== metY – O-acetylhomoserine sulfhydrylase, Pseudomonas putida [Q88JW9] ==

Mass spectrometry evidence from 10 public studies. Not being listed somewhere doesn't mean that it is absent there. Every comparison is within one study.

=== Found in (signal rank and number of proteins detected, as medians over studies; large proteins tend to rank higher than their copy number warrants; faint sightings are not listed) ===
• cultured cells — #470 of 1900 (10 studies, middle half 340 to 560)

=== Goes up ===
• engineered Pseudomonas putida KT2440 strain grown in M9 minimal medium | p-coumarate added to D-alanine and L-malate vs D-alanine and L-malate alone | 5.2-fold (n=3)
• Pseudomonas putida KT2440 cultures | CRISPRi of PP_0226, PP_0597, PP_4678 vs control strain | 2.4-fold (n=3)
• Pseudomonas putida KT2440 isoprenol-producing CRISPRi strains | CRISPRi of PP_0812, PP_0815 vs control strain | 2.7-fold (n=3)
• Pseudomonas putida KT2440 isoprenol-producing CRISPRi strains | CRISPRi of PP_0812, PP_1769 vs control strain | 2.9-fold (n=3)
• Pseudomonas putida KT2440 isoprenol-producing CRISPRi strains | CRISPRi of PP_0812, PP_4189 vs control strain | 2.5-fold (n=3)
• Pseudomonas putida KT2440 isoprenol-producing CRISPRi strains | CRISPRi of PP_0813, PP_0814, PP_1769 vs control strain | 3.3-fold (n=3)
• Pseudomonas putida KT2440 isoprenol-producing CRISPRi strains | CRISPRi of PP_0813, PP_0814 vs control strain | 2.7-fold (n=3)

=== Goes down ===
• engineered Pseudomonas putida KT2440 strain 2162 cells | gacA deletion vs parent strain | 6-fold (n=4)
• engineered Pseudomonas putida KT2440 strain grown in M9 minimal medium | L-malate added to D-alanine vs D-alanine alone | 4.2-fold (n=3)
• cells of engineered Pseudomonas putida KT2440 strains | evolved strain LSM1 vs parental strain JE3692, both in glucose minimal medium | 1.6-fold (n=4)
• Pseudomonas putida KT2440 engineered strain 2595 | 48 h vs 8 h in deepwell plates | 1.6-fold (n=3)
• Pseudomonas putida KT2440 engineered strain 2595 | 48 h vs 8 h in tubes | 1.5-fold (n=3)
• genome-reduced Pseudomonas putida KT2440 SEM1.4 cells grown on acetate minimal medium | acetate-evolved clone vs parental strain, both grown in 100 mM acetate | 52-fold (n=4)
• genome-reduced Pseudomonas putida KT2440 SEM1.4 cells grown on acetate minimal medium | gacA E197K and fabB L77P double mutant vs parental strain, both grown in 100 mM acetate | 39-fold (n=4)